== maco-1, Macoilin in Caenorhabditis elegans ==

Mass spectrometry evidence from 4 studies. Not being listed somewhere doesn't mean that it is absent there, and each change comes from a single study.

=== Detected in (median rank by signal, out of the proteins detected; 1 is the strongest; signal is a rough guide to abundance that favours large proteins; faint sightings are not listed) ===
• young adult — no. 3800 of 5400 (1 study)

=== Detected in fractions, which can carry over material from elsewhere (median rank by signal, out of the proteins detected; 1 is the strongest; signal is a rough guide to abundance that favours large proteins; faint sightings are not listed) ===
• L4 larva, mitochondria — no. 980 of 5900 (1 study)

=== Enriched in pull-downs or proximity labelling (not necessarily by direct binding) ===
• SUTU-7::TurboID pull-down vs rab-3 promoter TurboID control pull-down, in streptavidin pull-downs from whole-worm lysates of Caenorhabditis elegans: 46x (n=3)
• SUTU-7::TurboID pull-down vs SEC-61.B TurboID control, in streptavidin pull-downs of biotinylated proteins from whole L4/young adult Caenorhabditis elegans MP3 strain: 18x (n=3)